# Acylcarnitines in serum of wild-type mice on a high-fat diet

Serum was collected from wild-type mice fed a high-fat diet for three weeks and fasted for five hours. Free carnitine and acylcarnitines were quantified with a targeted LC-MS/MS panel. Circulating acylcarnitines spill over from tissues such as muscle and liver and are widely used as markers of fatty acid and branched-chain amino acid oxidation. These mice are the wild-type controls of a study of CD47-deficient animals.

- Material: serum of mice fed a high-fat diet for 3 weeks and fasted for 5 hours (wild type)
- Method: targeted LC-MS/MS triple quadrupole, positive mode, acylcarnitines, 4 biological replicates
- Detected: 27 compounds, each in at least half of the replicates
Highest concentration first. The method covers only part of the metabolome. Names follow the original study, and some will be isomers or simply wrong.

1. CAR 2:0
2. Carnitine
3. CAR 4:0
4. CAR 18:1
5. CAR 3:0
6. CAR 16:0
7. CAR 14:0
8. CAR 18:2
9. CAR 14:1
10. CAR 5:0
11. CAR 16:1
12. CAR 10:0
13. CAR 10:1
14. CAR 18:0
15. CAR 14:2
16. CAR 12:0
17. CAR 8:0
18. CAR 20:2
19. CAR 18:2;OH
20. CAR 20:4
21. CAR 12:1
22. CAR 5:0-DC
23. CAR 14:0;OH
24. CAR 16:0;OH
25. CAR 8:1
26. CAR 12:0;OH
27. CAR 18:3

Acetylcarnitine and free carnitine dominate, followed by short-chain butyryl (4:0), then oleoyl (18:1) and propionyl (3:0) carnitine. Propionylcarnitine comes partly from breakdown of branched-chain amino acids and odd-chain fatty acids.